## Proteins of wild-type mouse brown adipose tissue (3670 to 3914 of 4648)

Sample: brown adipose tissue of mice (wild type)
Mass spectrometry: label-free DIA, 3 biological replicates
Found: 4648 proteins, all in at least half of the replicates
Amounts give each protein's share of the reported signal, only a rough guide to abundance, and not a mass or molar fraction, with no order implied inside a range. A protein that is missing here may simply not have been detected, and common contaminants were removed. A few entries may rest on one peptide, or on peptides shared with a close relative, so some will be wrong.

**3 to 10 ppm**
Aaas
Abca1
Abca9
Abhd10
Abr
Acsl4
Adcy3
Akt1s1
Amfr
Angel2
Arhgef40
Atxn10
C1qc
Cab39l
Cd302
Cdc23
Cert1
Chid1
Chmp7
Cirbp
Clip1
Cln5
Cmtr1
Cnpy3
Cog3
Commd3
Coq8b
Cpb2
Cpox
Cpsf1
Cpsf2
Creb1
Cstf3
Ctdsp1
Cyp2b19/Cyp2b10
D8Ertd738e
Daam1
Dcaf7
Dctn6
Dcun1d2
Ddah1
Ddrgk1
Ddx28
Dhrs13
Dnajc25
Dnajc5
Dpagt1
Dph5
Ehbp1l1
Eif4e3
Elmod2
Elp1
Elp3
Enah
Engase
Erbin
Exoc1
Exog
Exosc8
F12
Fabp1
Fam114a2
Farp1
Fbxo3
Fermt3
Fhod1
Frg1
Git2
Gna14
Gnl1
Gorasp1/Gorasp2
Gpcpd1
Grwd1
Hddc2
Hdgfl3
Hectd3
Hip1r
Homer3
Hpdl
Htatsf1
Htt
Hycc2
Hykk
Ighv1-62-3/Ighv1-72
Inpp5d
Itch
Itfg1
Itgav
Itsn1
Larp1
Lhpp
Lrrc40
Lrrfip2
Lrsam1
Lxn
Ly6e
Lyrm2
Lztfl1
Man2a1
Map7d1
Mark2
Mbd2
Mbl1
Mfap2
Mfge8
Micu3
Mief1
Mindy1
Mios
Mms19
Mocs2
Mpzl2
Mrm1
Mrto4
Mthfs
Mtm1
Mtrex
Mtrfr
Myl2
Myo5a
Nck1
Nhlrc3
Nnt
Nqo1
Nr3c1
Nrf1
Nrp2
Nudt14
Nudt9
Nup133
Nup160
Nxf1
Oga
Ormdl2
Otud4
Pacs2/Pacs1
Paf1
Pak1ip1
Parp10
Pbdc1
Pde4d
Pde6d
Pdp1
Pf4
Phykpl
Pi4k2a
Pigt
Plbd2
Pld3
Plgrkt
Plin5
Plod1
Plp1
Plpp6
Plrg1
Pof1b
Polr2b
Polr2c
Polr2h
Ppie
Ppl
Ppp4r3a
Prnp
Prorp
Prp4k
Prpf38b
Ptpn23
Pum1
Q0VG49 (Uncharacterized protein C15orf61 homolog)
Rab11fip5
Rabgap1
Raf1
Rap2a
Rbm27
Rbm42
Riok3
Rmc1
Rnaset2a/Rnaset2b
Rnf14
RO60
Rp2
Rsl1d1
S100a16
Saa4
Sart1
Scaf4
Scfd2
Sf3a2
Sft2d2
Sin3a
Sirt4
Slain2
Slc30a7
Slc6a6/Slc6a2
Slc7a6
Slc9a8
Smad1
Smyd5
Snap47
Sowahc
Srgap2
Srrm1
Ssu72
Stag1
Stard5
Stat5b
Stk10
Stk11
Stk3
Stk39
Sumf2
Susd2
Syn2
Taok1/Taok3
Tbc1d5
Tbcc
Tdrp
Thoc6
Thyn1
Tmem41a
Tor2a
Tpsb2
Trappc10
Trappc13
Trim3
Trim56
Trit1
Tspan15
Uaca
Ubac1
Ube2o
Ubl5
Ugdh
Usp24
Usp47
Vps35l
Vps39
Vwa1
Wdfy1
Wdr26
Wdr82
Xkr5
Xpo5
Xpot
Znrd2